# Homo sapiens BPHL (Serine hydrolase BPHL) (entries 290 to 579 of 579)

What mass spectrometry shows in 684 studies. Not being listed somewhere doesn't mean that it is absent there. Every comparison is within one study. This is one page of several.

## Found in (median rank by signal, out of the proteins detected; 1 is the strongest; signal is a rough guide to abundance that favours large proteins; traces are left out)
keratinocytes — rank 2700 of 4400 (2 studies, 2200 to 3100)
temporal lobe — rank 2500 of 3800 (1 study)
T2 cells — rank 2800 of 4700 (1 study)
synovial fibroblasts — rank 3200 of 6000 (1 study)
HEK293 cells — rank 3500 of 7100 (26 studies, middle half 2800 to 4300)
Panc-1 cells — rank 3300 of 6600 (5 studies, 3100 to 4500)
SW480 cells — rank 3600 of 7900 (5 studies, 2500 to 5300)
osteosarcoma cells — rank 3500 of 7100 (1 study)
A549-hACE2 cells — rank 3400 of 6700 (1 study)
low-grade serous ovarian carcinoma cell lines — rank 3100 of 5500 (1 study)
GP2d cells — rank 3300 of 6200 (1 study)
testis — rank 3200 of 5700 (1 study)
SK-OV-3 cells — rank 2600 of 3900 (1 study)
HCT116 cells — rank 3400 of 6700 (13 studies, middle half 2900 to 4200)
KM12 cells — rank 3100 of 5500 (2 studies, 2500 to 3800)
HCT-15 cells — rank 3100 of 5400 (1 study)
naive T cells — rank 3100 of 5400 (1 study)
A549-hACE2 cells (Homo sapiens with Severe acute respiratory syndrome coronavirus 2) — rank 3500 of 6700 (1 study)
cervical squamous cell carcinoma cells — rank 3400 of 6300 (1 study)
SCaBER cells — rank 3100 of 5400 (1 study)
memory T cells — rank 3200 of 5500 (1 study)
OVCAR-3 cells — rank 4000 of 8700 (2 studies, 2600 to 5300)
RKO cells — rank 3600 of 7300 (3 studies, 2700 to 3900)
embryonic stem cells — rank 3900 of 8100 (4 studies, 1500 to 4600)
LS1034 cells — rank 3800 of 7900 (1 study)
AC16 cells — rank 3500 of 6500 (2 studies, 3300 to 3600)
HFFF-TERT fibroblasts — rank 3600 of 6900 (2 studies, 2700 to 4500)
lung microvascular endothelial cells — rank 2900 of 4600 (1 study)
endothelial colony forming cells — rank 4000 of 8300 (1 study)
ARPE-19 cells — rank 3500 of 6600 (2 studies, 3300 to 3800)
SK-BR-3 cells — rank 3300 of 5600 (1 study)
pancreatic stellate cells — rank 2800 of 4200 (1 study)
IMR-90 cells — rank 3800 of 7500 (1 study)
BT-549 cells — rank 3700 of 7200 (2 studies, 3400 to 4100)
HUVEC — rank 3500 of 6500 (3 studies, 2600 to 5300)
H460 cells — rank 3600 of 6500 (1 study)
RPMI-8226 cells — rank 3500 of 6200 (2 studies, 3300 to 3600)
VCaP cells — rank 3700 of 7100 (1 study)
trophoblast stem cells — rank 3200 of 5200 (2 studies, 2700 to 3600)
lentoid bodies — rank 4100 of 8700 (1 study)
colorectal tumor — rank 3500 of 6100 (3 studies, 2000 to 4000)
NALM-6 cells — rank 4000 of 8100 (1 study)
Calu-3 cells — rank 3800 of 7400 (2 studies, 2900 to 4800)
MDA-MB-231-LM2 cells — rank 3300 of 5600 (1 study)
pelvis — rank 3300 of 5400 (1 study)
breast — rank 3400 of 5900 (1 study)
dermal fibroblasts — rank 3400 of 5700 (3 studies, 1300 to 3900)
HFFF-TERT fibroblasts (Homo sapiens with Human betaherpesvirus 5) — rank 3800 of 7000 (2 studies, 3300 to 4200)
KG-1 cells — rank 3500 of 6000 (1 study)
LP-1 cells — rank 4100 of 8100 (1 study)
jejunal enteroids — rank 3700 of 6700 (1 study)
OCI-Ly1 cells — rank 4000 of 7900 (1 study)
JJN-3 cells — rank 4100 of 8400 (1 study)
OCI-AML3 cells — rank 3000 of 4300 (1 study)
Ishikawa cells — rank 3700 of 6800 (1 study)
dentate gyrus — rank 3200 of 4900 (1 study)
pericytes — rank 3700 of 6500 (1 study)
peripheral blood mononuclear cells — rank 3500 of 5900 (1 study)
DLD-1 cells — rank 4300 of 8900 (3 studies, 3400 to 6600)
monocyte-derived macrophages — rank 3000 of 4300 (3 studies, 820 to 3200)
HFFF-TERT fibroblasts (Homo sapiens with Vaccinia virus) — rank 3800 of 6900 (2 studies, 3000 to 4600)
A2780 cells — rank 4000 of 7600 (2 studies, 3600 to 4400)
pluripotent stem cells — rank 3400 of 5600 (1 study)
CD34+ hematopoietic stem/progenitor cells — rank 3800 of 7000 (1 study)
Flp-In T-REx 293 cells — rank 4200 of 8300 (1 study)
KYSE-270 cells — rank 4200 of 8300 (1 study)
KURAMOCHI cells — rank 3300 of 5100 (1 study)
SK-MEL-28 cells — rank 4800 of 11000 (1 study)
T-ALL cells — rank 4000 of 7500 (1 study)
NCI-H929 cells — rank 4300 of 8500 (1 study)
iPSC-derived cardioids — rank 3200 of 4600 (1 study)
A549-ACE2 cells (Homo sapiens with Severe acute respiratory syndrome-related coronavirus) — rank 3600 of 5700 (1 study)
melanoma — rank 4100 of 7400 (2 studies, 3800 to 4400)
OPM-2 cells — rank 4300 of 8100 (1 study)
Capan-2 cells — rank 3400 of 4900 (1 study)
bone marrow mesenchymal stromal cells — rank 3700 of 5800 (1 study)
KCNR cells — rank 4500 of 8700 (1 study)
placenta barrier model — rank 4000 of 7000 (1 study)
VL-17A cells — rank 3800 of 6100 (1 study)
MV4-11 cells — rank 4400 of 8400 (2 studies, 3600 to 5300)
RS4;11 cells — rank 3700 of 5800 (1 study)
HFF-1 cells — rank 4000 of 6500 (2 studies, 2700 to 5300)
fibroblasts (Homo sapiens with human cytomegalovirus) — rank 4000 of 6600 (1 study)
blood outgrowth endothelial cells — rank 4500 of 8300 (1 study)
lymphoma cell lines — rank 4800 of 9100 (1 study)
PNT1A cells — rank 3600 of 5300 (1 study)
colon cancer cells — rank 3900 of 6100 (1 study)
SK-MEL-2 cells — rank 4100 of 6600 (1 study)
osteoblasts — rank 4200 of 7100 (1 study)
pericytes (Homo sapiens with Severe acute respiratory syndrome coronavirus 2) — rank 4000 of 6500 (1 study)
SNU-C5 cells — rank 4500 of 8000 (1 study)
MM.1S cells — rank 4200 of 6900 (4 studies, 4000 to 5300)
DU145 cells — rank 3900 of 6000 (1 study)
LS174T cells — rank 3900 of 6000 (1 study)
HPAC cells — rank 4000 of 6100 (1 study)
A549 cells (Homo sapiens with Human adenovirus C serotype 5) — rank 3800 of 5600 (1 study)
RC-K8 cells — rank 4500 of 7800 (1 study)
U-87 MG cells — rank 4500 of 7900 (2 studies, 4100 to 4900)
peripheral blood leukemia cells — rank 3800 of 5800 (1 study)
MAST109 cells — rank 4700 of 8700 (1 study)
Jurkat cells — rank 4400 of 7500 (8 studies, middle half 3800 to 4800)
HL-60 cells — rank 3800 of 5700 (1 study)
K562 cells — rank 4400 of 7400 (10 studies, middle half 3200 to 4800)
SNU-C5 cells (Homo sapiens with Escherichia coli) — rank 4900 of 9100 (1 study)
cardiac endothelial cells — rank 4700 of 8400 (1 study)
embryoid bodies — rank 4400 of 7200 (1 study)
pericytes (Homo sapiens with Human immunodeficiency virus 1 with Severe acute respiratory syndrome coronavirus 2) — rank 4200 of 6500 (1 study)
blastocyst — rank 3900 of 5800 (1 study)
PSN1 cells — rank 4900 of 8900 (1 study)
mesenchymal stem cells — rank 4100 of 6300 (1 study)
LPS141 cells — rank 4300 of 6600 (1 study)
WM239A cells — rank 4400 of 7200 (1 study)
kidney endothelial cells — rank 4800 of 8500 (1 study)
liver sinusoidal endothelial cells — rank 4400 of 6800 (1 study)
HT-29 cells — rank 4800 of 8300 (4 studies, 1300 to 5800)
SW1990 cells — rank 4400 of 7000 (1 study)
lung endothelial cells — rank 4900 of 8500 (1 study)
KBM-7 cells — rank 4600 of 7500 (1 study)
AsPC-1 cells — rank 4400 of 6700 (1 study)
bone marrow mesenchymal stem cells — rank 4500 of 7100 (1 study)
QBI-293 cells — rank 4500 of 7000 (1 study)
KM12C cells — rank 4500 of 6800 (1 study)
LM2 cells — rank 4700 of 7400 (1 study)
hTERT RPE-1 cells — rank 5000 of 7800 (2 studies, 4200 to 5700)
foreskin fibroblasts — rank 4800 of 7200 (1 study)
SW1463 cells — rank 5300 of 8600 (1 study)
A375 cells — rank 5300 of 8600 (2 studies, 5200 to 5300)
BLM cells — rank 5000 of 7700 (1 study)
MD55A3 cells — rank 5000 of 7700 (1 study)
Ramos cells — rank 4700 of 6800 (1 study)
U937 cells — rank 4900 of 7300 (1 study)
liver endothelial cells — rank 5300 of 8400 (1 study)
1BR3-hTERT cells — rank 5000 of 7400 (1 study)
Mast97 cells — rank 5400 of 8700 (1 study)
SK-MEL-147 cells — rank 5200 of 8000 (1 study)
HEK293 Flp-In cells — rank 5400 of 8400 (1 study)
brain endothelial cells — rank 5400 of 8500 (1 study)
trophectoderm-like cells — rank 5500 of 8600 (1 study)
U2OS cells — rank 5400 of 8300 (2 studies, 3900 to 6900)
BT-20 cells — rank 5400 of 8100 (1 study)
1321N1 cells — rank 6200 of 11000 (1 study)
A431 cells — rank 5400 of 7900 (3 studies, 2800 to 5500)
aortic endothelial cells — rank 5600 of 8600 (1 study)
T-REx-293 cells — rank 5800 of 8900 (1 study)

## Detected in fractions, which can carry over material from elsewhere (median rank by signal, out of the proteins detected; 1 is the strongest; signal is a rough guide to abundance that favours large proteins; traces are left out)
liver, low-speed pellet — rank 500 of 3600 (1 study)
liver, RIPA-insoluble fraction — rank 390 of 1600 (1 study)
liver, RIPA-soluble fraction — rank 550 of 2200 (1 study)
HEK293 cells, mitochondria — rank 1100 of 6900 (3 studies, 680 to 1900)
MDA-MB-231 cells, membranes — rank 870 of 4300 (1 study)
HEK293T cells, mitochondria — rank 780 of 2800 (2 studies, 770 to 790)
SH-SY5Y cells, mitochondria — rank 840 of 3000 (1 study)
glioblastoma cells, mitochondria-associated membranes — rank 2100 of 7500 (1 study)
engineered vascular tissue, ECM-enriched extract (guanidine) — rank 2300 of 7800 (1 study)

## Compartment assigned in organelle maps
mitochondrion — NCI-H1975 cells, NCI-H2009 cells, Flp-In 293 cells, MRC-5 cells, fibroblasts, HFFF2 cells, U2OS cells, liver, HEK293 cells, SGBS adipocytes, iPSC-CMs, A549 cells

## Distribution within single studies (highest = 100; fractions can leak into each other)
bone cancer cell lines 100, prostate cancer cell lines 74, endometrium cancer cell lines 71, soft tissue cancer cell lines 65, down to pleura cancer cell lines 22
HCC1187 cells 100, HCC70 cells 67, LCC2 cells 53, MCF7 cells 47, down to SK-BR-3 cells 33
hepatocytes 100, Kupffer cells 9, hepatic stellate cells 4, liver sinusoidal endothelial cells 1
SH-4 cells 100, SK-MEL-3 cells 66, G-361 cells 43, SK-MEL-1 cells 41, down to A375 cells 20
MN-60 cells 100, 697 cells 87, ALL-PO cells 85, NALM-6 cells 70, down to COG-LL-319h cells 28
TT cells 100, COR-L24 cells 74, KYSE-270 cells 43, SU.86.86 cells 12
HepG2 cells 100, Hep3B cells 73, SNU-182 cells 68, PLC/PRF/5 cells 65, down to HLF cells 48
NCI-H2030 cells 100, NCI-H1975 cells 79, MCF7 cells 69, Jurkat cells 67, down to A431 cells 21
Panc 10.05 cells 100, MIA PaCa-2 cells 55, PANC-1 cells 47, HPAC cells 28, down to SW1990 cells 20
LNCaP cells 100, HepG2 cells 38, MCF7 cells 23, A549 cells 17, down to U2OS cells 1
fractions of neural stem cells: cytosol 100, whole 92, nucleus 33
fractions of MDA-MB-231 cells: motile vesicles 100, blebbisomes 44, large extracellular vesicles 13, small extracellular vesicles 7

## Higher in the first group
human 1BR3-hTERT immortalized fibroblasts | 6 Gy irradiation (48 h) vs untreated, in PBRM1 knockout cells | 1.7x (n=2)
human 22Rv1 prostate cancer cells vs human RWPE-1 benign prostate epithelial cells | 22Rv1 prostate cancer cells vs benign RWPE-1 cells, both in MEM | 6.7x (n=3)
human bone marrow-derived mesenchymal stromal cells expanded in culture | adipogenic differentiation (14 days) vs undifferentiated | 3.6x (n=5)
10-week cortical organoids differentiated from human induced pluripotent stem cells vs human induced pluripotent stem cells (UCLiOO017-A-1 line) | cortical organoids (IDMA medium) vs undifferentiated iPSCs | 2.2x (n=3)
10-week cortical organoids differentiated from human induced pluripotent stem cells vs human induced pluripotent stem cells (UCLiOO017-A-1 line) | cortical organoids (BrainPhys medium) vs undifferentiated iPSCs | 2.5x (n=3)
cultured human cells | STM METTL3 inhibitor vs DMSO | 1.5x (n=4)
human neocortex-derived neuroepithelial stem cell cultures | 30 days of differentiation vs undifferentiated stem cells | 2.9x (n=3)
human neocortex-derived neuroepithelial stem cell cultures | 60 days of differentiation vs undifferentiated stem cells | 3.9x (n=3)
human neocortex-derived neuroepithelial stem cell cultures | 90 days of differentiation vs undifferentiated stem cells | 3.6x (n=3)
human neocortex-derived neuroepithelial stem cell cultures | 120 days of differentiation vs undifferentiated stem cells | 1.8x (n=2)
adipocytes differentiated in culture from stromal vascular fraction cells of human subcutaneous adipose tissue | rosiglitazone vs solvent control | 9.2x (n=7)
laser-microdissected epithelial cells from human fallopian tube lesions and high-grade serous carcinoma | STIL vs FOXJ1-negative epithelium | 1.7x (n=8)
human HCC827 lung adenocarcinoma cells | gefitinib-resistant HCC827/GR vs parental HCC827 | 1.9x (n=3)
human Flp-In T-REx HEK293 cells inducibly expressing V5-FLAG-tagged GCase or empty vector | E326K GCase overexpression vs empty vector | 1.5x (n=2)
human HEK293 Flp-In T-REx cells | ATP5MG-tFT vs ILE-Deg-tFT expression | 1.5x (n=4)
human HEK293 wild-type cells | hypoxia (1% O2, 1 week) vs normoxia (21% O2) | 1.8x (n=3)
proliferative early-passage human IMR90 lung fibroblasts | Inflachromene (5 days) vs untreated | 1.6x (n=3)
induced hepatocytes differentiated from human iPSCs in culture vs human induced pluripotent stem cells | induced hepatocytes vs iPSCs, both control | 4x (n=5)
human hiPSC-derived Ngn2-induced neurons vs human hiPSCs | Ngn2-induced neurons (18 days) vs hiPSCs | 2.2x (n=2)
H9 human embryonic stem cells differentiating into induced neurons by NGN2 induction | day 4 vs day 0 of neuronal differentiation | 1.4x (n=2)
H9 human embryonic stem cells differentiating into induced neurons by NGN2 induction | day 6 vs day 0 of neuronal differentiation | 1.5x (n=2)
H9 human embryonic stem cells differentiating into induced neurons by NGN2 induction | day 8 vs day 0 of neuronal differentiation | 2.4x (n=2)
H9 human embryonic stem cells differentiating into induced neurons by NGN2 induction | day 10 vs day 0 of neuronal differentiation | 2.7x (n=2)
H9 human embryonic stem cells differentiating into induced neurons by NGN2 induction | day 12 vs day 0 of neuronal differentiation | 2.1x (n=2)
human iPSC-derived NGN2-induced glial-free excitatory neurons (igNeurons) differentiated from iPSCs | 9 days of differentiation vs undifferentiated iPSCs | 6.5x (n=3)
human iPSC-derived NGN2-induced glial-free excitatory neurons (igNeurons) differentiated from iPSCs | day 40 neurons vs undifferentiated iPSCs | 9.9x (n=3)
human iPSC-derived cells carrying doxycycline-inducible NGN2, cultured feeder-free | day 7 of neuronal induction vs undifferentiated iPSCs | 3.1x (n=3)
human iPSC-derived cells carrying doxycycline-inducible NGN2, cultured feeder-free | day 14 of neuronal induction vs undifferentiated iPSCs | 3.2x (n=3)
human iPSC-derived cardiomyocytes | day 60 vs day 5 of maturation, wild type | 2.2x (n=3)
human induced pluripotent stem cells differentiated into keratinocytes in culture | day 17 of differentiation vs day 0 | 1.7x (n=5)
human KOLF2.1J iPSCs differentiated into neurons in culture | day 7 of neuronal differentiation vs undifferentiated iPSCs | 1.7x (n=5)
human KOLF2.1J iPSCs differentiated into neurons in culture | day 10 of neuronal differentiation vs undifferentiated iPSCs | 2.2x (n=5)
human KOLF2.1J iPSCs differentiated into neurons in culture | day 14 of neuronal differentiation vs undifferentiated iPSCs | 2.4x (n=5)
human KOLF2.1J iPSCs differentiated into neurons in culture | day 21 of neuronal differentiation vs undifferentiated iPSCs | 2.1x (n=5)
human KOLF2.1J iPSCs differentiated into neurons in culture | day 28 of neuronal differentiation vs undifferentiated iPSCs | 2.3x (n=5)
human NGN3-inducible iPSC-derived neurons (NGN3m line) differentiated in culture | day 5 vs day 0 of doxycycline-induced NGN3 differentiation | quantified only in Day 5 (n=3)
human Ff-I01 iPSCs differentiated into hepatocyte-like cells in 2D culture | day 11 of differentiation vs day 0 iPSCs | 2.1x (n=3)
human Ff-I01 iPSCs differentiated into hepatocyte-like cells in 2D culture | day 13 of differentiation vs day 0 iPSCs | 3.9x (n=3)
human Ff-I01 iPSCs differentiated into hepatocyte-like cells in 2D culture | day 17 of differentiation vs day 0 iPSCs | 7.8x (n=2)
human Ff-I01 iPSCs differentiated into hepatocyte-like cells in 2D culture | day 21 of differentiation vs day 0 iPSCs | 5.3x (n=3)
immortalized human KM155C25 skeletal muscle satellite cells | differentiation day 2 (48 h) vs proliferating myoblasts (day -1) | 1.4x (n=3)
immortalized human KM155C25 skeletal muscle satellite cells | differentiation day 3 (72 h) vs proliferating myoblasts (day -1) | 1.5x (n=3)
immortalized human KM155C25 skeletal muscle satellite cells | differentiation day 4 (96 h) vs proliferating myoblasts (day -1) | 1.7x (n=3)
fresh-frozen tumour tissue from patients with liver or bile duct cancers | hepatocellular carcinoma vs intrahepatic cholangiocarcinoma on normal liver | 4.8x (n=6)
human LNCaP prostate cancer cells vs human RWPE-1 benign prostate epithelial cells | LNCaP prostate cancer cells vs benign RWPE-1 cells, both in MEM | 10x (n=3)
human LUHMES cells differentiated towards neurons in culture | day 15 of differentiation vs day 0, wild type | 3.3x (n=3)
human MDA-MB-231 breast cancer cells | CD44 siRNA knockdown vs control | 1.5x (n=3)
human MDA-MB-231 breast cancer cells | palbociclib (7 days) vs DMSO, in serum-containing medium | 2.6x (n=2)
human MDA-MB-231 breast cancer cells | palbociclib (7 days) vs DMSO, serum-free medium for the last 24 h | 2.5x (n=3)
human MDA-MB-231 triple-negative breast cancer cells | radioresistant vs parental (radiosensitive) | 5x (n=3)
human mesenchymal stem cells during induced adipogenic differentiation | day 2 vs day 0 of adipogenic induction, no inhibitor | 1.9x (n=3)
human MM.1S multiple myeloma cells | E14 (1 µM, 18 h) vs DMSO | 2x (n=4)
primary human myotubes differentiated in culture from skeletal muscle myoblasts in serum-free medium | IGF1 supplementation vs none, day 5 of differentiation | 1.6x (n=4)
primary human myotubes differentiated in culture from skeletal muscle myoblasts in serum-free medium | IGF1 supplementation vs none, day 9 of differentiation | 1.5x (n=4)
primary human myotubes differentiated in culture from skeletal muscle myoblasts in serum-free medium | IGF1 supplementation vs none, day 10 of differentiation | 1.9x (n=4)
primary human myotubes differentiated in culture from skeletal muscle myoblasts in serum-free medium | day 10 vs day 1 of differentiation, with IGF1 | 1.8x (n=4)
human NB1 neuroblastoma cells | ALKAL2 with lorlatinib vs ALKAL2 alone, 24 h | 1.3x (n=2)
human PANC-1 pancreatic cancer cells | RMC-7977 (168 h) vs DMSO | 2x (n=3)
human PC3 prostate cancer cells vs human RWPE-1 benign prostate epithelial cells | PC3 prostate cancer cells vs benign RWPE-1 cells, both in MEM | 3.2x (n=3)
human RD embryonal rhabdomyosarcoma cells | STAU1 knockdown vs control | 1.7x (n=3)
human ReNcell neural stem cells differentiated into neurons | day 8 vs day 0 of neuronal induction, 2D culture | 2.1x (n=2)
human ReNcell neural stem cells differentiated into neurons | day 18 vs day 0 of neuronal induction, 2D culture | 2.8x (n=2)
human ReNcell neural stem cells differentiated into neurons | day 8 vs day 0 of neuronal induction, 3D culture | 1.6x (n=2)
human ReNcell neural stem cells differentiated into neurons | day 18 vs day 0 of neuronal induction, 3D culture | 1.6x (n=2)
human SH-SY5Y neuroblastoma cells | retinoic acid (7 days) vs vehicle | 1.6x (n=3)
human SH-SY5Y neuroblastoma cells | differentiated vs undifferentiated, wild type | 1.9x (n=3)
human SH-SY5Y neuroblastoma cells | retinoic acid in 10% FBS for 6 days vs undifferentiated | 1.5x (n=3)
human SH-SY5Y neuroblastoma cells | differentiation for 10 days vs undifferentiated, wild type | 1.9x (n=3)
human SK-HEP-1 hepatocellular carcinoma cells | 3D culture vs 2D culture | 1.7x (n=4)
patient-derived SU-DIPGXIII diffuse midline glioma cells | FB23-2 (8 µM, 24 h) vs DMSO | 2.8x (n=3)
human SUM159 breast cancer cells | MZ1-resistant vs parental | 7.5x (n=4)
human U251 glioblastoma cells under continuous temozolomide treatment | temozolomide for 3 days vs untreated | 1.6x (n=5)
human U251 glioblastoma cells under continuous temozolomide treatment | temozolomide for 6 days vs untreated | 1.6x (n=5)
human U251 glioblastoma cells under continuous temozolomide treatment | temozolomide for 10 days vs untreated | 1.6x (n=5)

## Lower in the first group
primary B cells isolated from human peripheral blood and cultured | EBV infection (2 days) vs uninfected | 1.7x (n=3)
primary B cells isolated from human peripheral blood and cultured | EBV infection (4 days) vs uninfected | 2.3x (n=3)
primary B cells isolated from human peripheral blood and cultured | EBV infection (7 days) vs uninfected | 1.9x (n=3)
primary B cells isolated from human peripheral blood and cultured | EBV infection (14 days) vs uninfected | 1.7x (n=3)
primary B cells isolated from human peripheral blood and cultured | EBV infection (28 days) vs uninfected | 1.7x (n=3)
colorectal carcinoma tissue vs colorectal adenoma tissue | colorectal cancer vs adenoma | 1.7x (n=30)
frontal cortex tissue homogenates from human donors | cerebral amyloid angiopathy vs non-demented controls (Braak 0-3) | 1.5x (n=5)
human HAP1 cells | IFNα2a vs untreated, in USP18 knockout | quantified only in KO (n=3)
human HCT116 colorectal cancer cells | BRG1 knockout after 8 months vs early time point | 1.4x (n=2)
hepatic progenitor cells (day 9 of differentiation) derived from human embryonic stem cells | HNF4A DNA-binding domain deletion vs wild type, at day 9 | 2x (n=4)
immature hepatocytes (day 16 of differentiation) derived from human embryonic stem cells | HNF4A DNA-binding domain deletion vs wild type, at day 16 | 1.5x (n=4)
human HT-29 colorectal adenocarcinoma cells | 25 µM mitragynine (24 h) vs DMSO vehicle | quantified only in vehicle control (n=5)
human HT-29 colorectal adenocarcinoma cells | 50 µM mitragynine (24 h) vs DMSO vehicle | quantified only in vehicle control (n=5)
ileal biopsies from patients with Crohn's disease | ulcer edge vs paired non-involved tissue | 2.6x (n=8)
H9 human embryonic stem cells differentiating into induced neurons by NGN2 induction | day 1 vs day 0 of neuronal differentiation | 1.3x (n=2)
human K029A melanoma cells | chronic BRAF-inhibitor resistant vs parental, both DMSO-treated | 4.4x (n=3)
adjacent non-tumour kidney tissue from patients with chromophobe renal cell carcinoma | chromophobe renal cell carcinoma tumour vs adjacent healthy kidney tissue | 90x (n=10)
kidney organoids differentiated from human induced pluripotent stem cells | day 34 vs day 22 of differentiation | 1.9x (n=3)
liver tissue of hepatocellular carcinoma patients | hepatocellular carcinoma tumor vs matched adjacent non-tumor tissue | 2.6x (n=8)
formalin-fixed paraffin-embedded liver tissue from patients with hepatocellular carcinoma | lymphocyte-rich hepatocellular carcinoma vs adjacent normal tissue | 1.7x (n=13)
RIPA-soluble protein fraction of human liver tissue | severe alcohol-related hepatitis vs healthy liver | 2.4x (n=11)
RIPA-soluble protein fraction of human liver tissue | severe alcohol-related hepatitis vs alcohol-related cirrhosis | 1.7x (n=12)
RIPA-insoluble protein fraction of human liver tissue | severe alcohol-related hepatitis vs healthy liver | 2.4x (n=11)
human MCF-7 breast cancer cells | FGF2 (24 h) vs control | 1.6x (n=3)
human MCF7 breast cancer cells | long-term estrogen-deprived (LTED) cells in their own estrogen-free medium vs parental cells in normal medium | 1.6x (n=3)
human MDA-MB-231 triple-negative breast cancer cells | TR-57 (150 nM, 48 h) vs DMSO vehicle | 3.2x (n=11)
laser-microdissected cells from formalin-fixed prostate tissue of a patient with signet ring cell carcinoma | signet ring carcinoma cells vs non-cancerous epithelial cells | 2x (n=3)
human induced pluripotent stem cell-derived retinal pigment epithelium monolayers | 48 h after enzymatic dissociation vs undissociated monolayer | 1.3x (n=3)
human RPE1 cells arrested in G1 with palbociclib | palbociclib alone (enlarged) vs palbociclib plus Torin1 for 6 days | 1.8x (n=3)

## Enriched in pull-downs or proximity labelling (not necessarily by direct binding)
antibody-guided proximity-labeling pull-downs from human HEK293T cells | anti-SSBP1 antibody vs control IgG | 7.2x (n=3)
anti-His pull-downs from human HEK293T Flp-In T-REx cells after DSP cross-linking and digitonin lysis | AFG3L2 E408Q-His pull-down vs cells without His-tagged bait | 2.7x (n=4)
streptavidin pull-downs of biotinylated proteins from human HEK293 T-REx cells expressing miniTurboID-V5 | PRICKLE2 miniTurboID vs miniTurboID alone | 2.9x (n=5)

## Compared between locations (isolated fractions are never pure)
Homo sapiens | blood outgrowth endothelial cells vs umbilical vein endothelial cells, both untreated | 2.2x higher (n=3)
extracellular vesicles isolated by density gradient from postmortem brain tissue of individuals with Alzheimer's disease | density fraction 7 (mitochondria-enriched EVs) vs fraction 4 (endo-lysosomal-enriched EVs) | 6.9x higher (n=8)
extracellular vesicles isolated by density gradient from postmortem brain tissue of individuals with Alzheimer's disease | density fraction 8 vs fraction 1 | 9.7x higher (n=5)
Homo sapiens CD4+ T cells | membrane/organelle fraction vs cytosol, resting cells | 4x higher (n=3)
laser-microdissected epithelial cells from human fallopian tube lesions and high-grade serous carcinoma | FOXJ1-positive vs FOXJ1-negative epithelium | 1.9x higher (n=25)
Homo sapiens HEK293F cells | nuclear fraction vs cytoplasmic fraction | quantified only in cytoplasm input (n=4)
Homo sapiens | hepatic stellate cells vs hepatocytes | 22x lower (n=3)
Homo sapiens | HepG2 cells vs PH5CH hepatocytes | 2x higher (n=3)
Homo sapiens | HUVECs vs iPSCs | 1.9x lower (n=3)
Homo sapiens | liver sinusoidal endothelial cells vs hepatocytes | 81x lower (n=3)
extracellular vesicles from human MDA-MB-231 breast cancer cells | MoVes vs small EVs | 15x higher (n=3)
human neural stem cells | nucleus vs whole cell input | 2.8x lower (n=4)
human neural stem cells | nucleus vs cytosol | 3x lower (n=4)
Homo sapiens | hSYN1::dTomato+ neurons vs SOX2::EGFP+ progenitors at day 40 | 1.6x higher (n=3)
Homo sapiens | hSYN1::dTomato+ neurons vs SOX2::EGFP+ progenitors at day 60 | 1.4x higher (n=3)
Homo sapiens | hSYN1::dTomato+ neurons vs SOX2::EGFP+ progenitors at day 90 | 1.3x higher (n=3)

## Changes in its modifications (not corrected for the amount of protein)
K257 acetylation (Q86WA6): human HAP1 cells | MS-275 (3 µM, 24 h) vs untreated | 1.3x higher (n=3)
K257 acetylation (Q86WA6): human HAP1 cells | HDAC3 knockout with catalytically inactive HDAC3 vs wild type | 1.5x lower (n=3)